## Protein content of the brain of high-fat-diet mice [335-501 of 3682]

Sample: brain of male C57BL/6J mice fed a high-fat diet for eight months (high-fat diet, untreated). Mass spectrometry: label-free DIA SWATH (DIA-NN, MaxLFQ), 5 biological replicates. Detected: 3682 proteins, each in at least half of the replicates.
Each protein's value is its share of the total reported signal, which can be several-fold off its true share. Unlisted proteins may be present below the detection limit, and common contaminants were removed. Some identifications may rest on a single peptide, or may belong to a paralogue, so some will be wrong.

| rank | gene name | accession | protein name | share (ppm) | detected in |
| --- | --- | --- | --- | --- | --- |
| 335 | Cplx2 | P84086 | Complexin-2 | 560 | 5/5 |
| 336 | Gabrb3 | P63080 | Gamma-aminobutyric acid receptor subunit beta-3 | 560 | 5/5 |
| 337 | Dbi | P31786 | Acyl-CoA-binding protein | 560 | 5/5 |
| 338 | Rplp1 | P47955 | Large ribosomal subunit protein P1 | 560 | 5/5 |
| 339 | Phf24 | Q80TL4 | PHD finger protein 24 | 560 | 5/5 |
| 340 | Comt | O88587 | Catechol O-methyltransferase | 560 | 5/5 |
| 341 | Capza2 | P47754 | F-actin-capping protein subunit alpha-2 | 560 | 5/5 |
| 342 | Atl3 | Q91YH5 | Atlastin-3 | 560 | 5/5 |
| 343 | Impa1 | O55023 | Inositol monophosphatase 1 | 550 | 5/5 |
| 344 | Arhgef9 | Q3UTH8 | Rho guanine nucleotide exchange factor 9 | 550 | 5/5 |
| 345 | Hdhd2 | Q3UGR5 | Haloacid dehalogenase-like hydrolase domain-containing protein 2 | 550 | 5/5 |
| 346 | Nipsnap1 | O55125 | Protein NipSnap homolog 1 | 550 | 5/5 |
| 347 | Ptges3 | Q9R0Q7 | Prostaglandin E synthase 3 | 550 | 5/5 |
| 348 | Vps35 | Q9EQH3 | Vacuolar protein sorting-associated protein 35 | 550 | 5/5 |
| 349 | Dync1h1 | Q9JHU4 | Cytoplasmic dynein 1 heavy chain 1 | 540 | 5/5 |
| 350 | Ndufa8 | Q9DCJ5 | NADH dehydrogenase [ubiquinone] 1 alpha subcomplex subunit 8 | 540 | 5/5 |
| 351 | Ap3b2 | Q9JME5 | AP-3 complex subunit beta-2 | 540 | 5/5 |
| 352 | Cnrip1 | Q5M8N0 | CB1 cannabinoid receptor-interacting protein 1 | 540 | 5/5 |
| 353 | Auh | Q9JLZ3 | Methylglutaconyl-CoA hydratase, mitochondrial | 540 | 5/5 |
| 354 | Actr2 | P61161 | Actin-related protein 2 | 540 | 5/5 |
| 355 | Atp4a | Q64436 | Potassium-transporting ATPase alpha chain 1 | 540 | 5/5 |
| 356 | Rps10 | P63325 | Small ribosomal subunit protein eS10 | 540 | 5/5 |
| 357 | Ndufa9 | Q9DC69 | NADH dehydrogenase [ubiquinone] 1 alpha subcomplex subunit 9, mitochondrial | 540 | 5/5 |
| 358 | Chchd3 | Q9CRB9 | MICOS complex subunit Mic19 | 540 | 5/5 |
| 359 | Hnrnpa1 | P49312 | Heterogeneous nuclear ribonucleoprotein A1 | 530 | 5/5 |
| 360 | Pfkp | Q9WUA3 | ATP-dependent 6-phosphofructokinase, platelet type | 530 | 5/5 |
| 361 | St13 | Q99L47 | Hsc70-interacting protein | 530 | 5/5 |
| 362 | Vapb | Q9QY76 | Vesicle-associated membrane protein-associated protein B | 530 | 5/5 |
| 363 | Pdxp | P60487 | Chronophin | 530 | 5/5 |
| 364 | Psmb1 | O09061 | Proteasome subunit beta type-1 | 530 | 5/5 |
| 365 | Anxa11 | P97384 | Annexin A11 | 530 | 5/5 |
| 366 | Echs1 | Q8BH95 | Enoyl-CoA hydratase, mitochondrial | 530 | 5/5 |
| 367 | Actn1 | Q7TPR4 | Alpha-actinin-1 | 530 | 5/5 |
| 368 | Cyfip2 | Q5SQX6 | Cytoplasmic FMR1-interacting protein 2 | 530 | 5/5 |
| 369 | Ndufb11 | O09111 | NADH dehydrogenase [ubiquinone] 1 beta subcomplex subunit 11, mitochondrial | 530 | 5/5 |
| 370 | Pea15 | Q62048 | Astrocytic phosphoprotein PEA-15 | 520 | 5/5 |
| 371 | Cct8 | P42932 | T-complex protein 1 subunit theta | 520 | 5/5 |
| 372 | Hspa4 | Q61316 | Heat shock 70 kDa protein 4 | 520 | 5/5 |
| 373 | Prkcb | P68404 | Protein kinase C beta type | 520 | 5/5 |
| 374 | Map1b | P14873 | Microtubule-associated protein 1B | 520 | 5/5 |
| 375 | Rplp2 | P99027 | Large ribosomal subunit protein P2 | 520 | 5/5 |
| 376 | Ntm | Q99PJ0 | Neurotrimin | 510 | 5/5 |
| 377 | Nfasc | Q810U3 | Neurofascin | 510 | 5/5 |
| 378 | Cadm2 | Q8BLQ9 | Cell adhesion molecule 2 | 510 | 5/5 |
| 379 | Cox7c | P17665 | Cytochrome c oxidase subunit 7C, mitochondrial | 510 | 5/5 |
| 380 | Ppp1r1b | Q60829 | Protein phosphatase 1 regulatory subunit 1B | 510 | 5/5 |
| 381 | Lsamp | Q8BLK3 | Limbic system-associated membrane protein | 510 | 5/5 |
| 382 | Ndufc2 | Q9CQ54 | NADH dehydrogenase [ubiquinone] 1 subunit C2 | 510 | 5/5 |
| 383 | Crym | O54983 | Ketimine reductase mu-crystallin | 500 | 5/5 |
| 384 | Atp1b2 | P14231 | Sodium/potassium-transporting ATPase subunit beta-2 | 500 | 5/5 |
| 385 | Cbr1 | P48758 | Carbonyl reductase [NADPH] 1 | 500 | 5/5 |
| 386 | Uqcrh | P99028 | Cytochrome b-c1 complex subunit 6, mitochondrial | 500 | 5/5 |
| 387 | Aak1 | Q3UHJ0 | AP2-associated protein kinase 1 | 500 | 5/5 |
| 388 | Ctbp1 | O88712 | C-terminal-binding protein 1 | 500 | 5/5 |
| 389 | Hsp90b1 | P08113 | Endoplasmin | 500 | 5/5 |
| 390 | Ank2 | Q8C8R3 | Ankyrin-2 | 490 | 5/5 |
| 391 | Atl1 | Q8BH66 | Atlastin-1 | 490 | 5/5 |
| 392 | Sh3bgrl3 | Q91VW3 | SH3 domain-binding glutamic acid-rich-like protein 3 | 490 | 5/5 |
| 393 | Scrn1 | Q9CZC8 | Secernin-1 | 490 | 5/5 |
| 394 | Pcsk1n | Q9QXV0 | ProSAAS | 490 | 5/5 |
| 395 | Omp | Q64288 | Olfactory marker protein | 490 | 5/5 |
| 396 | Homer1 | Q9Z2Y3 | Homer protein homolog 1 | 490 | 5/5 |
| 397 | Ckm | P07310 | Creatine kinase M-type | 490 | 5/5 |
| 398 | Atp6v1f | Q9D1K2 | V-type proton ATPase subunit F | 480 | 5/5 |
| 399 | Igsf8 | Q8R366 | Immunoglobulin superfamily member 8 | 480 | 5/5 |
| 400 | Syngap1 | F6SEU4 | Ras/Rap GTPase-activating protein SynGAP | 480 | 5/5 |
| 401 | Rap1gds1 | E9Q912 | Rap1 GTPase-GDP dissociation stimulator 1 | 480 | 5/5 |
| 402 | Akr1b1 | P45376 | Aldo-keto reductase family 1 member B1 | 480 | 5/5 |
| 403 | Ncl | P09405 | Nucleolin | 480 | 5/5 |
| 404 | Slc2a3 | P32037 | Solute carrier family 2, facilitated glucose transporter member 3 | 480 | 5/5 |
| 405 | Cd47 | Q61735 | Leukocyte surface antigen CD47 | 480 | 5/5 |
| 406 | Cttn | Q60598 | Src substrate cortactin | 470 | 5/5 |
| 407 | Atp6v1d | P57746 | V-type proton ATPase subunit D | 470 | 5/5 |
| 408 | Cand1 | Q6ZQ38 | Cullin-associated NEDD8-dissociated protein 1 | 470 | 5/5 |
| 409 | Dstn | Q9R0P5 | Destrin | 470 | 5/5 |
| 410 | Ddt | O35215 | D-dopachrome decarboxylase | 470 | 5/5 |
| 411 | C3 | P01027 | Complement C3 | 470 | 5/5 |
| 412 | Nrip2 | Q9JHR9 | Nuclear receptor-interacting protein 2 | 470 | 5/5 |
| 413 | Omg | Q63912 | Oligodendrocyte-myelin glycoprotein | 460 | 5/5 |
| 414 | Ppp1r7 | Q3UM45 | Protein phosphatase 1 regulatory subunit 7 | 460 | 5/5 |
| 415 | Negr1 | Q80Z24 | Neuronal growth regulator 1 | 460 | 5/5 |
| 416 | Capzb | P47757 | F-actin-capping protein subunit beta | 460 | 5/5 |
| 417 | Pak1 | O88643 | Serine/threonine-protein kinase PAK 1 | 460 | 5/5 |
| 418 | Cpne6 | Q9Z140 | Copine-6 | 460 | 5/5 |
| 419 | Camk2g | Q923T9 | Calcium/calmodulin-dependent protein kinase type II subunit gamma | 460 | 5/5 |
| 420 | Ndufs7 | Q9DC70 | NADH dehydrogenase [ubiquinone] iron-sulfur protein 7, mitochondrial | 460 | 5/5 |
| 421 | Txn | P10639 | Thioredoxin | 460 | 5/5 |
| 422 | Camkv | Q3UHL1 | CaM kinase-like vesicle-associated protein | 460 | 5/5 |
| 423 | Nutf2 | P61971 | Nuclear transport factor 2 | 460 | 5/5 |
| 424 | Add1 | Q9QYC0 | Alpha-adducin | 460 | 5/5 |
| 425 | Pcbp2 | Q61990 | Poly(rC)-binding protein 2 | 460 | 5/5 |
| 426 | Sirt2 | Q8VDQ8 | NAD-dependent protein deacetylase sirtuin-2 | 460 | 5/5 |
| 427 | Ptpa | P58389 | Serine/threonine-protein phosphatase 2A activator | 450 | 5/5 |
| 428 | Slc4a4 | O88343 | Electrogenic sodium bicarbonate cotransporter 1 | 450 | 5/5 |
| 429 | Prkcg | P63318 | Protein kinase C gamma type | 450 | 5/5 |
| 430 | Psmb2 | Q9R1P3 | Proteasome subunit beta type-2 | 450 | 5/5 |
| 431 | Cyrib | Q921M7 | CYFIP-related Rac1 interactor B | 450 | 5/5 |
| 432 | Cadps | Q80TJ1 | Calcium-dependent secretion activator 1 | 450 | 5/5 |
| 433 | Tuba1c | P68373 | Tubulin alpha-1C chain | 450 | 5/5 |
| 434 | Gnaz | O70443 | Guanine nucleotide-binding protein G(z) subunit alpha | 450 | 5/5 |
| 435 | Ilf3 | Q9Z1X4 | Interleukin enhancer-binding factor 3 | 450 | 5/5 |
| 436 | Erp44 | Q9D1Q6 | Endoplasmic reticulum resident protein 44 | 440 | 5/5 |
| 437 | Tmsb4x | P20065 | Thymosin beta-4 | 440 | 5/5 |
| 438 | Trap1 | Q9CQN1 | Heat shock protein 75 kDa, mitochondrial | 440 | 5/5 |
| 439 | Dctn2 | Q99KJ8 | Dynactin subunit 2 | 440 | 5/5 |
| 440 | Lrrc57 | Q9D1G5 | Leucine-rich repeat-containing protein 57 | 440 | 5/5 |
| 441 | Acsl6 | Q91WC3 | Long-chain-fatty-acid--CoA ligase 6 | 440 | 5/5 |
| 442 | Akr1c13 | Q8VC28 | Aldo-keto reductase family 1 member C13 | 440 | 3/5 |
| 443 | Atp2a2 | O55143 | Sarcoplasmic/endoplasmic reticulum calcium ATPase 2 | 440 | 5/5 |
| 444 | Cotl1 | Q9CQI6 | Coactosin-like protein | 430 | 5/5 |
| 445 | Ndufb4 | Q9CQC7 | NADH dehydrogenase [ubiquinone] 1 beta subcomplex subunit 4 | 430 | 5/5 |
| 446 | Ppid | Q9CR16 | Peptidyl-prolyl cis-trans isomerase D | 430 | 5/5 |
| 447 | Cct3 | P80318 | T-complex protein 1 subunit gamma | 430 | 5/5 |
| 448 | Rpl22 | P67984 | Large ribosomal subunit protein eL22 | 430 | 5/5 |
| 449 | Rps20 | P60867 | Small ribosomal subunit protein uS10 | 430 | 5/5 |
| 450 | Gpd1l | Q3ULJ0 | Glycerol-3-phosphate dehydrogenase 1-like protein | 430 | 5/5 |
| 451 | Tbc1d13 | Q8R3D1 | TBC1 domain family member 13 | 420 | 5/5 |
| 452 | Acly | Q91V92 | ATP-citrate synthase | 420 | 5/5 |
| 453 | Stx1a | O35526 | Syntaxin-1A | 420 | 5/5 |
| 454 | Cct5 | P80316 | T-complex protein 1 subunit epsilon | 420 | 5/5 |
| 455 | Naxe | Q8K4Z3 | NAD(P)H-hydrate epimerase | 410 | 5/5 |
| 456 | Nudt3 | Q9JI46 | Diphosphoinositol polyphosphate phosphohydrolase 1 | 410 | 5/5 |
| 457 | Atp5me | Q06185 | ATP synthase F(0) complex subunit e, mitochondrial | 410 | 5/5 |
| 458 | Idh2 | P54071 | Isocitrate dehydrogenase [NADP], mitochondrial | 410 | 5/5 |
| 459 | Hagh | Q99KB8 | Hydroxyacylglutathione hydrolase, mitochondrial | 410 | 5/5 |
| 460 | Crocc | Q8CJ40 | Rootletin | 410 | 5/5 |
| 461 | Gmfb | Q9CQI3 | Glia maturation factor beta | 410 | 5/5 |
| 462 | Aldh5a1 | Q8BWF0 | Succinate-semialdehyde dehydrogenase, mitochondrial | 410 | 5/5 |
| 463 | Hadh | Q61425 | Hydroxyacyl-coenzyme A dehydrogenase, mitochondrial | 410 | 5/5 |
| 464 | Ncan | P55066 | Neurocan core protein | 410 | 5/5 |
| 465 | Ndufb8 | Q9D6J5 | NADH dehydrogenase [ubiquinone] 1 beta subcomplex subunit 8, mitochondrial | 400 | 5/5 |
| 466 | Lrp1 | Q91ZX7 | Prolow-density lipoprotein receptor-related protein 1 | 400 | 5/5 |
| 467 | Rabl3 | Q9D4V7 | Rab-like protein 3 | 400 | 3/5 |
| 468 | Cspg5 | Q71M36 | Chondroitin sulfate proteoglycan 5 | 400 | 5/5 |
| 469 | Ola1 | Q9CZ30 | Obg-like ATPase 1 | 400 | 5/5 |
| 470 | Dpp6 | Q9Z218 | A-type potassium channel modulatory protein DPP6 | 400 | 5/5 |
| 471 | Immt | Q8CAQ8 | MICOS complex subunit Mic60 | 400 | 5/5 |
| 472 | Psat1 | Q99K85 | Phosphoserine aminotransferase | 400 | 5/5 |
| 473 | Hpcal4 | Q8BGZ1 | Hippocalcin-like protein 4 | 400 | 5/5 |
| 474 | Aldh2 | P47738 | Aldehyde dehydrogenase, mitochondrial | 400 | 5/5 |
| 475 | Rps21 | Q9CQR2 | Small ribosomal subunit protein eS21 | 390 | 5/5 |
| 476 | Smap1 | Q91VZ6 | Stromal membrane-associated protein 1 | 390 | 5/5 |
| 477 | Arhgap31 | A6X8Z5 | Rho GTPase-activating protein 31 | 390 | 5/5 |
| 478 | Tpm3 | P21107 | Tropomyosin alpha-3 chain | 390 | 5/5 |
| 479 | Rab3b | Q9CZT8 | Ras-related protein Rab-3B | 390 | 5/5 |
| 480 | Pcbp1 | P60335 | Poly(rC)-binding protein 1 | 390 | 5/5 |
| 481 | Dynll2 | Q9D0M5 | Dynein light chain 2, cytoplasmic | 390 | 5/5 |
| 482 | Mtch2 | Q791V5 | Mitochondrial carrier homolog 2 | 390 | 5/5 |
| 483 | Has1 | Q61647 | Hyaluronan synthase 1 | 390 | 5/5 |
| 484 | Gpd1 | P13707 | Glycerol-3-phosphate dehydrogenase [NAD(+)], cytoplasmic | 390 | 5/5 |
| 485 | Gsta4 | P24472 | Glutathione S-transferase A4 | 390 | 5/5 |
| 486 | Eef1g | Q9D8N0 | Elongation factor 1-gamma | 390 | 5/5 |
| 487 | Pabpc1 | P29341 | Polyadenylate-binding protein 1 | 390 | 5/5 |
| 488 | Ap1b1 | O35643 | AP-1 complex subunit beta-1 | 390 | 5/5 |
| 489 | Tmod2 | Q9JKK7 | Tropomodulin-2 | 390 | 5/5 |
| 490 | Ptpre | P49446 | Receptor-type tyrosine-protein phosphatase epsilon | 390 | 5/5 |
| 491 | Npepps | Q11011 | Puromycin-sensitive aminopeptidase | 390 | 5/5 |
| 492 | Lin7a | Q8JZS0 | Protein lin-7 homolog A | 390 | 5/5 |
| 493 | Pdia3 | P27773 | Protein disulfide-isomerase A3 | 390 | 5/5 |
| 494 | Hspa12b | Q9CZJ2 | Heat shock 70 kDa protein 12B | 380 | 5/5 |
| 495 | Hspa4l | P48722 | Heat shock 70 kDa protein 4L | 380 | 5/5 |
| 496 | Lap3 | Q9CPY7 | Cytosol aminopeptidase | 380 | 5/5 |
| 497 | Cap2 | Q9CYT6 | Adenylyl cyclase-associated protein 2 | 380 | 5/5 |
| 498 | Taldo1 | Q93092 | Transaldolase | 380 | 5/5 |
| 499 | Atox1 | O08997 | Copper transport protein ATOX1 | 380 | 5/5 |
| 500 | Gucy1a1 | Q9ERL9 | Guanylate cyclase soluble subunit alpha-1 | 380 | 5/5 |
| 501 | Synpo | Q8CC35 | Synaptopodin | 380 | 5/5 |